## Bos taurus LNPK Endoplasmic reticulum junction formation protein lunapark [A0A3Q1MAH3]

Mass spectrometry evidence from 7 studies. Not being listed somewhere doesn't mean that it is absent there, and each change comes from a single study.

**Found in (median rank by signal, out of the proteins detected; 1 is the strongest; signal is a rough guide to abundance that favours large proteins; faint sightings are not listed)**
• 8-12 cell embryo — no. 430 of 1600 (1 study)
• embryo — no. 520 of 1700 (1 study)
• 4-6 cell embryo — no. 510 of 1600 (1 study)
• arcuate nucleus — no. 1200 of 4300 (1 study)
• granulosa cells — no. 1700 of 4100 (1 study)
• endometrial epithelial cells — no. 1100 of 1700 (1 study)
• anterior pituitary — no. 1900 of 3800 (1 study)

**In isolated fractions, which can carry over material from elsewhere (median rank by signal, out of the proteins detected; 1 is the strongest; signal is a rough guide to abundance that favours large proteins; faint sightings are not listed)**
• lens cortex, insoluble fraction — no. 240 of 1200 (1 study)

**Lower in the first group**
• blastocyst vs 8-12 cell stage [pools of 4 in vivo-developed embryos from Holstein donor cows]: quantified only in 8-12 cell (n=4)

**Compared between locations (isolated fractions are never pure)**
• outer cortex region 2 vs inner cortex [insoluble fraction of lens cortex fiber cells from bovine lenses]: 6.2× higher (n=4)